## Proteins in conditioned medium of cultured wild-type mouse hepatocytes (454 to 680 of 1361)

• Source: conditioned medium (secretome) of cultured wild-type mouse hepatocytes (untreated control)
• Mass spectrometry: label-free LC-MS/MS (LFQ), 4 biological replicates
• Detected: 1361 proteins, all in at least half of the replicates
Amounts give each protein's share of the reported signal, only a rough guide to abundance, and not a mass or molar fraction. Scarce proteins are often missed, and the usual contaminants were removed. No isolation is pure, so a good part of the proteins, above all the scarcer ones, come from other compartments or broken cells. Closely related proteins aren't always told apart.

| gene name | protein id | protein name | abundance (%) | detected in | usual location |
| --- | --- | --- | --- | --- | --- |
| Carhsp1 | Q9CR86 | Calcium-regulated heat stable protein 1 | 0.03 | 4/4 | cytoplasm and p-body |
| Sfn | O70456 | 14-3-3 protein sigma | 0.03 | 3/4 | cytoplasm and nucleus |
| Rpl24 | Q8BP67 | Large ribosomal subunit protein eL24 | 0.03 | 4/4 | cytoplasm |
| Copb1 | Q9JIF7 | Coatomer subunit beta | 0.03 | 4/4 | cytoplasm and Golgi |
| Ptma | P26350 | Prothymosin alpha | 0.03 | 4/4 | nucleus |
| Anxa3 | O35639 | Annexin A3 | 0.03 | 4/4 |  |
| Gstt1 | Q64471 | Glutathione S-transferase theta-1 | 0.029 | 4/4 | cytoplasm and nucleus |
| Rpl27a | P14115 | Large ribosomal subunit protein uL15 | 0.029 | 4/4 | cytoplasm |
| Spr | Q64105 | Sepiapterin reductase | 0.029 | 4/4 | cytoplasm |
| Arf3/Arf1/Arf2 | P61205 | ADP-ribosylation factor 3 | 0.029 | 4/4 | Golgi and cytoplasm |
| Anp32b | Q9EST5 | Acidic leucine-rich nuclear phosphoprotein 32 family member B | 0.029 | 4/4 | nucleus |
| Pdlim7 | Q3TJD7 | PDZ and LIM domain protein 7 | 0.029 | 4/4 | cytoplasm and cytoskeleton |
| Otub1 | Q7TQI3 | Ubiquitin thioesterase OTUB1 | 0.029 | 4/4 | cytoplasm |
| Rps7 | P62082 | Small ribosomal subunit protein eS7 | 0.029 | 4/4 | cytoplasm and cytoskeleton |
| Crip2 | Q9DCT8 | Cysteine-rich protein 2 | 0.029 | 4/4 |  |
| Rps26 | P62855 | Small ribosomal subunit protein eS26 | 0.029 | 4/4 | cytoplasm and cytosol |
| Rps17 | P63276 | Small ribosomal subunit protein eS17 | 0.029 | 4/4 | cytoplasm and nucleus |
| Dync1h1 | Q9JHU4 | Cytoplasmic dynein 1 heavy chain 1 | 0.028 | 4/4 | cytoplasm and cytoskeleton |
| Iqgap1 | Q9JKF1 | Ras GTPase-activating-like protein IQGAP1 | 0.028 | 4/4 | cell membrane and nucleus |
| Akr1d1 | Q8VCX1 | Aldo-keto reductase family 1 member D1 | 0.028 | 4/4 | cytoplasm |
| Plpbp | Q9Z2Y8 | Pyridoxal phosphate homeostasis protein | 0.028 | 4/4 |  |
| Rpl13a | P19253 | Large ribosomal subunit protein uL13 | 0.028 | 4/4 | cytoplasm |
| Sdha | Q8K2B3 | Succinate dehydrogenase [ubiquinone] flavoprotein subunit, mitochondrial | 0.028 | 4/4 | mitochondrion |
| Aars1 | Q8BGQ7 | Alanine--tRNA ligase, cytoplasmic | 0.028 | 4/4 | cytoplasm and nucleus |
| Tax1bp3 | Q9DBG9 | Tax1-binding protein 3 | 0.028 | 4/4 | cytoplasm and nucleus |
| Rbbp7 | Q60973 | Histone-binding protein RBBP7 | 0.028 | 4/4 | nucleus |
| Eif3i | Q9QZD9 | Eukaryotic translation initiation factor 3 subunit I | 0.028 | 4/4 | cytoplasm |
| Rps14 | P62264 | Small ribosomal subunit protein uS11 | 0.027 | 4/4 | cytoplasm and nucleus |
| Pacsin2 | Q9WVE8 | Protein kinase C and casein kinase substrate in neurons protein 2 | 0.027 | 4/4 | cytoplasm and cytoskeleton |
| Alad | P10518 | Delta-aminolevulinic acid dehydratase | 0.027 | 4/4 | cytoplasm and cytosol |
| Ube2n | P61089 | Ubiquitin-conjugating enzyme E2 N | 0.027 | 4/4 | nucleus and cytoplasm |
| Psmc5 | P62196 | 26S proteasome regulatory subunit 8 | 0.027 | 4/4 | cytoplasm and nucleus |
| Kyat3 | Q71RI9 | Kynurenine--oxoglutarate transaminase 3 | 0.027 | 4/4 |  |
| Dhdh | Q9DBB8 | Trans-1,2-dihydrobenzene-1,2-diol dehydrogenase | 0.027 | 4/4 |  |
| Eif3l | Q8QZY1 | Eukaryotic translation initiation factor 3 subunit L | 0.026 | 4/4 | cytoplasm |
| Capzb | P47757 | F-actin-capping protein subunit beta | 0.026 | 4/4 | cytoplasm and cytoskeleton |
| Psmd13 | Q9WVJ2 | 26S proteasome non-ATPase regulatory subunit 13 | 0.026 | 4/4 |  |
| Prmt1 | Q9JIF0 | Protein arginine N-methyltransferase 1 | 0.026 | 4/4 | nucleus and nucleoplasm |
| Bpnt1 | Q9Z0S1 | 3'(2'),5'-bisphosphate nucleotidase 1 | 0.026 | 4/4 |  |
| Tcn2 | O88968 | Transcobalamin-2 | 0.026 | 4/4 | secreted |
| Ranbp1 | P34022 | Ran-specific GTPase-activating protein | 0.026 | 4/4 |  |
| H3-3a/H3c2/H3c1/… | P84244 | Histone H3.3 | 0.026 | 4/4 | nucleus and chromosome |
| Rpl11 | Q9CXW4 | Large ribosomal subunit protein uL5 | 0.026 | 4/4 | nucleus and nucleolus |
| Acot7 | Q91V12 | Cytosolic acyl coenzyme A thioester hydrolase | 0.026 | 4/4 | cytoplasm and cytosol |
| Ttn | A2ASS6 | Titin | 0.026 | 3/4 | cytoplasm and nucleus |
| Serpine1 | P22777 | Plasminogen activator inhibitor 1 | 0.025 | 4/4 | secreted |
| Sparc | P07214 | SPARC | 0.025 | 4/4 | secreted and extracellular space |
| Septin2 | P42208 | Septin-2 | 0.025 | 4/4 | cytoplasm and cytoskeleton |
| Pdia4 | P08003 | Protein disulfide-isomerase A4 | 0.025 | 4/4 | endoplasmic reticulum and melanosome |
| Qsox1 | Q8BND5 | Sulfhydryl oxidase 1 | 0.025 | 4/4 | Golgi and secreted |
| Arcn1 | Q5XJY5 | Coatomer subunit delta | 0.025 | 4/4 | cytoplasm and Golgi |
| Ppp2cb | P62715 | Serine/threonine-protein phosphatase 2A catalytic subunit beta isoform | 0.025 | 4/4 | cytoplasm and nucleus |
| Psmd3 | P14685 | 26S proteasome non-ATPase regulatory subunit 3 | 0.025 | 4/4 |  |
| Psmc1 | P62192 | 26S proteasome regulatory subunit 4 | 0.025 | 4/4 | cytoplasm and nucleus |
| Gfus | P23591 | GDP-L-fucose synthase | 0.024 | 4/4 |  |
| Lgals9 | O08573 | Galectin-9 | 0.024 | 4/4 | cytoplasm and nucleus |
| Copg1 | Q9QZE5 | Coatomer subunit gamma-1 | 0.024 | 4/4 | cytoplasm and cytosol |
| Rnpep | Q8VCT3 | Aminopeptidase B | 0.024 | 4/4 | secreted |
| Usp5 | P56399 | Ubiquitin carboxyl-terminal hydrolase 5 | 0.024 | 4/4 | cytoplasm and stress granule |
| Ssb | P32067 | Lupus La protein homolog | 0.024 | 4/4 | nucleus |
| Psmc2 | P46471 | 26S proteasome regulatory subunit 7 | 0.024 | 4/4 | cytoplasm |
| Gusb | P12265 | Beta-glucuronidase | 0.024 | 4/4 | lysosome and endoplasmic reticulum |
| Xpo1 | Q6P5F9 | Exportin-1 | 0.024 | 4/4 | cytoplasm and nucleus |
| Ctps1 | P70698 | CTP synthase 1 | 0.024 | 4/4 | cytoplasm and cytosol |
| Psat1 | Q99K85 | Phosphoserine aminotransferase | 0.024 | 4/4 |  |
| Cfi | Q61129 | Complement factor I | 0.024 | 4/4 | secreted and extracellular space |
| Msra | Q9D6Y7 | Mitochondrial peptide methionine sulfoxide reductase | 0.023 | 4/4 | mitochondrion and cytoplasm |
| Kyat1 | Q8BTY1 | Kynurenine--oxoglutarate transaminase 1 | 0.023 | 4/4 | cytoplasm and cytosol |
| Rtn4 | Q99P72 | Reticulon-4 | 0.023 | 4/4 | endoplasmic reticulum and cell membrane |
| Eps8l2 | Q99K30 | Epidermal growth factor receptor kinase substrate 8-like protein 2 | 0.023 | 4/4 | cytoplasm and cell projection |
| St13 | Q99L47 | Hsc70-interacting protein | 0.023 | 4/4 | cytoplasm |
| Psmd6 | Q99JI4 | 26S proteasome non-ATPase regulatory subunit 6 | 0.023 | 4/4 |  |
| Snrpd2 | P62317 | Small nuclear ribonucleoprotein Sm D2 | 0.023 | 4/4 | cytoplasm and cytosol |
| Agxt2 | Q3UEG6 | Alanine--glyoxylate aminotransferase 2, mitochondrial | 0.022 | 4/4 | mitochondrion |
| Atp5f1a | Q03265 | ATP synthase F(1) complex subunit alpha, mitochondrial | 0.022 | 4/4 | mitochondrion and cell membrane |
| Rpl31 | P62900 | Large ribosomal subunit protein eL31 | 0.022 | 4/4 | cytoplasm |
| Rpl23 | P62830 | Large ribosomal subunit protein uL14 | 0.022 | 4/4 | cytoplasm |
| Psmc3 | O88685 | 26S proteasome regulatory subunit 6A | 0.022 | 4/4 | cytoplasm and nucleus |
| Copb2 | O55029 | Coatomer subunit beta' | 0.022 | 4/4 | cytoplasm and cytosol |
| Igfbp7 | Q61581 | Insulin-like growth factor-binding protein 7 | 0.022 | 4/4 | secreted |
| Tsn | Q62348 | Translin | 0.022 | 4/4 | cytoplasm and nucleus |
| Etfa | Q99LC5 | Electron transfer flavoprotein subunit alpha, mitochondrial | 0.022 | 4/4 | mitochondrion |
| Psmd5 | Q8BJY1 | 26S proteasome non-ATPase regulatory subunit 5 | 0.022 | 4/4 |  |
| Lactb2 | Q99KR3 | Endoribonuclease LACTB2 | 0.022 | 4/4 | mitochondrion |
| Rab11b/Rab11a | P46638 | Ras-related protein Rab-11B | 0.022 | 4/4 | recycling endosome membrane and cytoplasmic vesicle |
| Vps29 | Q9QZ88 | Vacuolar protein sorting-associated protein 29 | 0.021 | 4/4 | cytoplasm and membrane |
| Nherf1 | P70441 | Na(+)/H(+) exchange regulatory cofactor NHE-RF1 | 0.021 | 4/4 | cytoplasm and apical cell membrane |
| Rad23b | P54728 | UV excision repair protein RAD23 homolog B | 0.021 | 4/4 | nucleus and cytoplasm |
| Septin7 | O55131 | Septin-7 | 0.021 | 4/4 | cytoplasm and chromosome |
| Psmd12 | Q9D8W5 | 26S proteasome non-ATPase regulatory subunit 12 | 0.021 | 4/4 |  |
| Rpl34 | Q9D1R9 | Large ribosomal subunit protein eL34 | 0.021 | 4/4 | cytoplasm and cytosol |
| Ap2a2 | P17427 | AP-2 complex subunit alpha-2 | 0.021 | 4/4 | cell membrane and membrane |
| Akr7a2 | Q8CG76 | Aflatoxin B1 aldehyde reductase member 2 | 0.021 | 4/4 | mitochondrion and Golgi |
| Tpp2 | Q64514 | Tripeptidyl-peptidase 2 | 0.021 | 4/4 | cytoplasm and nucleus |
| Mttp | O08601 | Microsomal triglyceride transfer protein large subunit | 0.021 | 4/4 | endoplasmic reticulum and Golgi |
| Sec31a | Q3UPL0 | Protein transport protein Sec31A | 0.021 | 4/4 | cytoplasm and cytoplasmic vesicle |
| Eif3d | O70194 | Eukaryotic translation initiation factor 3 subunit D | 0.021 | 4/4 | cytoplasm |
| Tpm2 | P58774 | Tropomyosin beta chain | 0.021 | 4/4 | cytoplasm and cytoskeleton |
| Rpl22 | P67984 | Large ribosomal subunit protein eL22 | 0.02 | 4/4 | cytoplasm |
| Pcna | P17918 | Proliferating cell nuclear antigen | 0.02 | 4/4 | nucleus |
| Eif3e | P60229 | Eukaryotic translation initiation factor 3 subunit E | 0.02 | 4/4 | cytoplasm and nucleus |
| Npepl1 | Q6NSR8 | Probable aminopeptidase NPEPL1 | 0.02 | 4/4 |  |
| Psmb8 | P28063 | Proteasome subunit beta type-8 | 0.02 | 4/4 | cytoplasm and nucleus |
| Coro1b | Q9WUM3 | Coronin-1B | 0.02 | 4/4 | cytoplasm and cytoskeleton |
| Bzw1 | Q9CQC6 | eIF5-mimic protein 2 | 0.02 | 4/4 |  |
| Rpl19 | P84099 | Large ribosomal subunit protein eL19 | 0.02 | 4/4 | cytoplasm |
| Igfbp3 | P47878 | Insulin-like growth factor-binding protein 3 | 0.02 | 4/4 | secreted |
| Eprs1 | Q8CGC7 | Bifunctional glutamate/proline--tRNA ligase | 0.02 | 4/4 | cytoplasm and cytosol |
| Arpc3 | Q9JM76 | Actin-related protein 2/3 complex subunit 3 | 0.019 | 4/4 | cytoplasm and cytoskeleton |
| Ppid | Q9CR16 | Peptidyl-prolyl cis-trans isomerase D | 0.019 | 4/4 | cytoplasm and nucleus |
| Stmn1 | P54227 | Stathmin | 0.019 | 4/4 | cytoplasm and cytoskeleton |
| Abce1 | P61222 | ATP-binding cassette sub-family E member 1 | 0.019 | 4/4 | cytoplasm and mitochondrion |
| Fhl3 | Q9R059 | Four and a half LIM domains protein 3 | 0.019 | 4/4 | nucleus and cytoplasm |
| Nit1 | Q8VDK1 | Deaminated glutathione amidase | 0.019 | 4/4 | mitochondrion and cytoplasm |
| Txndc17 | Q9CQM5 | Thioredoxin domain-containing protein 17 | 0.019 | 4/4 | cytoplasm |
| Aimp1 | P31230 | Aminoacyl tRNA synthase complex-interacting multifunctional protein 1 | 0.019 | 4/4 | nucleus and cytoplasm |
| Strap | Q9Z1Z2 | Serine-threonine kinase receptor-associated protein | 0.019 | 4/4 | cytoplasm and nucleus |
| Nutf2 | P61971 | Nuclear transport factor 2 | 0.019 | 4/4 | cytoplasm and cytosol |
| Nsfl1c | Q9CZ44 | NSFL1 cofactor p47 | 0.019 | 4/4 | nucleus and Golgi |
| Gckr | Q91X44 | Glucokinase regulatory protein | 0.019 | 4/4 | cytoplasm and nucleus |
| Cst3 | P21460 | Cystatin-C | 0.019 | 4/4 | secreted |
| Ube2d3/Ube2d2 | P61079 | Ubiquitin-conjugating enzyme E2 D3 | 0.019 | 4/4 | cell membrane and endosome membrane |
| Gdi1 | P50396 | Rab GDP dissociation inhibitor alpha | 0.019 | 4/4 | cytoplasm and Golgi |
| Suox | Q8R086 | Sulfite oxidase, mitochondrial | 0.019 | 4/4 | mitochondrion |
| Twf1 | Q91YR1 | Twinfilin-1 | 0.018 | 4/4 | cytoplasm and cytoskeleton |
| Eif3h | Q91WK2 | Eukaryotic translation initiation factor 3 subunit H | 0.018 | 4/4 | cytoplasm |
| Naca | Q60817 | Nascent polypeptide-associated complex subunit alpha | 0.018 | 4/4 | cytoplasm and nucleus |
| Sumo2 | P61957 | Small ubiquitin-related modifier 2 | 0.018 | 4/4 | nucleus and pml body |
| Eif2s2 | Q99L45 | Eukaryotic translation initiation factor 2 subunit 2 | 0.018 | 4/4 | cytoplasm and cytosol |
| Aldh6a1 | Q9EQ20 | Methylmalonate-semialdehyde/malonate-semialdehyde dehydrogenase [acylating], mitochondrial | 0.018 | 4/4 | mitochondrion |
| Ap2m1 | P84091 | AP-2 complex subunit mu | 0.018 | 4/4 | cell membrane and membrane |
| Vps26a | P40336 | Vacuolar protein sorting-associated protein 26A | 0.018 | 4/4 | cytoplasm and endosome membrane |
| Serping1 | P97290 | Plasma protease C1 inhibitor | 0.018 | 4/4 | secreted |
| Pdap1 | Q3UHX2 | 28 kDa heat- and acid-stable phosphoprotein | 0.018 | 4/4 |  |
| Sars1 | P26638 | Serine--tRNA ligase, cytoplasmic | 0.018 | 4/4 | cytoplasm and nucleus |
| Calu | O35887 | Calumenin | 0.018 | 4/4 | endoplasmic reticulum and Golgi |
| Ddx3x/D1Pas1 | Q62167 | ATP-dependent RNA helicase DDX3X | 0.018 | 4/4 | cell membrane and nucleus |
| Rbbp4 | Q60972 | Histone-binding protein RBBP4 | 0.018 | 4/4 | nucleus and chromosome |
| Rpl32 | P62911 | Large ribosomal subunit protein eL32 | 0.018 | 4/4 | cytoplasm |
| Rpl9 | P51410 | Large ribosomal subunit protein uL6 | 0.018 | 4/4 | cytoplasm |
| Abat | P61922 | 4-aminobutyrate aminotransferase, mitochondrial | 0.018 | 4/4 | mitochondrion |
| Psme2 | P97372 | Proteasome activator complex subunit 2 | 0.018 | 4/4 |  |
| Psmd7 | P26516 | 26S proteasome non-ATPase regulatory subunit 7 | 0.018 | 4/4 |  |
| Rcn3 | Q8BH97 | Reticulocalbin-3 | 0.018 | 4/4 | endoplasmic reticulum |
| Hsd17b10 | O08756 | 3-hydroxyacyl-CoA dehydrogenase type-2 | 0.018 | 4/4 | mitochondrion |
| Xpnpep1 | Q6P1B1 | Xaa-Pro aminopeptidase 1 | 0.017 | 4/4 | cytoplasm and cytosol |
| Gart | Q64737 | Trifunctional purine biosynthetic protein adenosine-3 | 0.017 | 4/4 |  |
| Rtcb | Q99LF4 | RNA-splicing ligase RtcB homolog | 0.017 | 4/4 | nucleus and cytoplasm |
| Ces2a | Q8QZR3 | Pyrethroid hydrolase Ces2a | 0.017 | 4/4 | microsome |
| Ehd1 | Q9WVK4 | EH domain-containing protein 1 | 0.017 | 4/4 | recycling endosome membrane and early endosome membrane |
| Mri1 | Q9CQT1 | Methylthioribose-1-phosphate isomerase | 0.017 | 4/4 | cytoplasm and nucleus |
| Echs1 | Q8BH95 | Enoyl-CoA hydratase, mitochondrial | 0.017 | 4/4 | mitochondrion |
| Mtap | Q9CQ65 | S-methyl-5'-thioadenosine phosphorylase | 0.017 | 4/4 | cytoplasm and nucleus |
| Snrpd1 | P62315 | Small nuclear ribonucleoprotein Sm D1 | 0.017 | 4/4 | cytoplasm and cytosol |
| Mfge8 | P21956 | Lactadherin | 0.017 | 4/4 | membrane and secreted |
| Ube2l3 | P68037 | Ubiquitin-conjugating enzyme E2 L3 | 0.017 | 4/4 | nucleus and cytoplasm |
| Cbx3 | P23198 | Chromobox protein homolog 3 | 0.017 | 4/4 | nucleus |
| H2-K1 | P01901 | H-2 class I histocompatibility antigen, K-B alpha chain | 0.017 | 4/4 | membrane |
| Iah1 | Q9DB29 | Isoamyl acetate-hydrolyzing esterase 1 homolog | 0.017 | 4/4 |  |
| Ide | Q9JHR7 | Insulin-degrading enzyme | 0.017 | 4/4 | cytoplasm and cytosol |
| Rps21 | Q9CQR2 | Small ribosomal subunit protein eS21 | 0.017 | 4/4 | cytoplasm and cytosol |
| Rps27 | Q6ZWU9 | Small ribosomal subunit protein eS27 | 0.017 | 4/4 | cytoplasm and nucleus |
| Farsb | Q9WUA2 | Phenylalanine--tRNA ligase beta subunit | 0.017 | 4/4 | cytoplasm |
| U2af2 | P26369 | Splicing factor U2AF 65 kDa subunit | 0.017 | 4/4 | nucleus |
| Hars1 | Q61035 | Histidine--tRNA ligase, cytoplasmic | 0.017 | 4/4 | cytoplasm |
| Rpl35 | Q6ZWV7 | Large ribosomal subunit protein uL29 | 0.017 | 4/4 | cytoplasm |
| Gcdh | Q60759 | Glutaryl-CoA dehydrogenase, mitochondrial | 0.017 | 4/4 | mitochondrion |
| Gstt2 | Q61133 | Glutathione S-transferase theta-2 | 0.016 | 4/4 | cytoplasm and cytosol |
| Scly | Q9JLI6 | Selenocysteine lyase | 0.016 | 4/4 | cytoplasm and cytosol |
| Ndrg2 | Q9QYG0 | Protein NDRG2 | 0.016 | 4/4 | cytoplasm and perinuclear region |
| Nono | Q99K48 | Non-POU domain-containing octamer-binding protein | 0.016 | 4/4 | nucleus and nucleolus |
| Snrpd3 | P62320 | Small nuclear ribonucleoprotein Sm D3 | 0.016 | 4/4 | cytoplasm and cytosol |
| Nedd4 | P46935 | E3 ubiquitin-protein ligase NEDD4 | 0.016 | 4/4 | cytoplasm and nucleus |
| Impa1 | O55023 | Inositol monophosphatase 1 | 0.016 | 4/4 | cytoplasm |
| Casp3 | P70677 | Caspase-3 | 0.016 | 4/4 | cytoplasm |
| Suclg2 | Q9Z2I8 | Succinate--CoA ligase [GDP-forming] subunit beta, mitochondrial | 0.016 | 4/4 | mitochondrion |
| Uba2 | Q9Z1F9 | SUMO-activating enzyme subunit 2 | 0.016 | 4/4 | cytoplasm and nucleus |
| Gatd3 | Q9D172 | Glutamine amidotransferase-like class 1 domain-containing protein 3, mitochondrial | 0.016 | 4/4 | mitochondrion |
| S100a10 | P08207 | Protein S100-A10 | 0.016 | 4/4 |  |
| Etfb | Q9DCW4 | Electron transfer flavoprotein subunit beta | 0.016 | 4/4 | mitochondrion |
| Itpa | Q9D892 | Inosine triphosphate pyrophosphatase | 0.016 | 4/4 | cytoplasm |
| Idi1 | P58044 | Isopentenyl-diphosphate Delta-isomerase 1 | 0.016 | 4/4 | peroxisome |
| Kpna4 | O35343 | Importin subunit alpha-3 | 0.016 | 4/4 | cytoplasm and nucleus |
| Fubp1 | Q91WJ8 | Far upstream element-binding protein 1 | 0.016 | 4/4 | nucleus |
| Prpf19 | Q99KP6 | Pre-mRNA-processing factor 19 | 0.016 | 4/4 | nucleus and nucleoplasm |
| Ube2i | P63280 | SUMO-conjugating enzyme UBC9 | 0.016 | 4/4 | nucleus and cytoplasm |
| Mbl2 | P41317 | Mannose-binding protein C | 0.016 | 4/4 | secreted |
| Gm4952 | Q5FW57 | Glycine N-acyltransferase-like protein | 0.016 | 4/4 | mitochondrion |
| Eif3m | Q99JX4 | Eukaryotic translation initiation factor 3 subunit M | 0.016 | 4/4 | cytoplasm |
| Ganab | Q8BHN3 | Neutral alpha-glucosidase AB | 0.015 | 4/4 | endoplasmic reticulum and Golgi |
| Ppm1g | Q61074 | Protein phosphatase 1G | 0.015 | 4/4 | nucleus and membrane |
| Snrpa | Q62189 | U1 small nuclear ribonucleoprotein A | 0.015 | 4/4 | nucleus |
| Ptms | Q9D0J8 | Parathymosin | 0.015 | 4/4 |  |
| Ethe1 | Q9DCM0 | Persulfide dioxygenase ETHE1, mitochondrial | 0.015 | 4/4 | cytoplasm and nucleus |
| Ptgr1 | Q91YR9 | Prostaglandin reductase 1 | 0.015 | 4/4 | cytoplasm |
| Hsph1 | Q61699 | Heat shock protein 105 kDa | 0.015 | 4/4 | cytoplasm and nucleus |
| Gvin1 | Q80SU7 | Interferon-induced very large GTPase 1 | 0.015 | 4/4 | cytoplasm and cytosol |
| Psmc4 | P54775 | 26S proteasome regulatory subunit 6B | 0.015 | 4/4 | cytoplasm and nucleus |
| Aifm1 | Q9Z0X1 | Apoptosis-inducing factor 1, mitochondrial | 0.015 | 4/4 | mitochondrion and cytoplasm |
| Zyx | Q62523 | Zyxin | 0.015 | 4/4 | cytoplasm and cytoskeleton |
| Nucb1 | Q02819 | Nucleobindin-1 | 0.015 | 4/4 | Golgi and cytoplasm |
| Aspdh | Q9DCQ2 | Aspartate dehydrogenase domain-containing protein | 0.015 | 4/4 |  |
| Tinagl1 | Q99JR5 | Tubulointerstitial nephritis antigen-like | 0.015 | 4/4 | secreted |
| Tra2b | P62996 | Transformer-2 protein homolog beta | 0.015 | 4/4 | nucleus |
| Metap1 | Q8BP48 | Methionine aminopeptidase 1 | 0.015 | 4/4 | cytoplasm |
| Nudc | O35685 | Nuclear migration protein nudC | 0.015 | 4/4 | cytoplasm and cytoskeleton |
| Rac1/Rac3/Rac2 | P63001 | Ras-related C3 botulinum toxin substrate 1 | 0.015 | 4/4 | cell membrane and melanosome |
| Jpt2 | Q6PGH2 | Jupiter microtubule associated homolog 2 | 0.015 | 4/4 | cytoplasm and nucleus |
| Acy3 | Q91XE4 | N-acyl-aromatic-L-amino acid amidohydrolase (carboxylate-forming) | 0.015 | 4/4 | apical cell membrane and cytoplasm |
| Naxe | Q8K4Z3 | NAD(P)H-hydrate epimerase | 0.014 | 4/4 | mitochondrion and secreted |
| Scp2 | P32020 | Sterol carrier protein 2 | 0.014 | 4/4 | cytoplasm and peroxisome |
| Pdxk | Q8K183 | Pyridoxal kinase | 0.014 | 4/4 | cytoplasm and cytosol |
| Rps28 | P62858 | Small ribosomal subunit protein eS28 | 0.014 | 3/4 | cytoplasm and cytosol |
| Rps24 | P62849 | Small ribosomal subunit protein eS24 | 0.014 | 4/4 | cytoplasm and nucleus |
| Decr1 | Q9CQ62 | 2,4-dienoyl-CoA reductase [(3E)-enoyl-CoA-producing], mitochondrial | 0.014 | 4/4 | mitochondrion |
| Cotl1 | Q9CQI6 | Coactosin-like protein | 0.014 | 4/4 | cytoplasm and cytoskeleton |
| Septin11 | Q8C1B7 | Septin-11 | 0.014 | 4/4 | cytoplasm and cytoskeleton |
| Sephs2 | P97364 | Selenide, water dikinase 2 | 0.014 | 4/4 |  |
| Loxl2 | P58022 | Lysyl oxidase homolog 2 | 0.014 | 4/4 | secreted and extracellular space |
| Comt | O88587 | Catechol O-methyltransferase | 0.014 | 4/4 | cytoplasm and cell membrane |
| Pgls | Q9CQ60 | 6-phosphogluconolactonase | 0.014 | 4/4 | cytoplasm |
| H1-4/H1-2 | P43274 | Histone H1.4 | 0.014 | 4/4 | nucleus and chromosome |
| Srm | Q64674 | Spermidine synthase | 0.014 | 4/4 |  |
| Ak3 | Q9WTP7 | GTP:AMP phosphotransferase AK3, mitochondrial | 0.014 | 4/4 | mitochondrion |
| Ddx1 | Q91VR5 | ATP-dependent RNA helicase DDX1 | 0.014 | 4/4 | nucleus and cytoplasm |
| Caprin1 | Q60865 | Caprin-1 | 0.014 | 4/4 | cytoplasm and cytoplasmic ribonucleoprotein granule |
| Anxa4 | P97429 | Annexin A4 | 0.014 | 4/4 | zymogen granule membrane |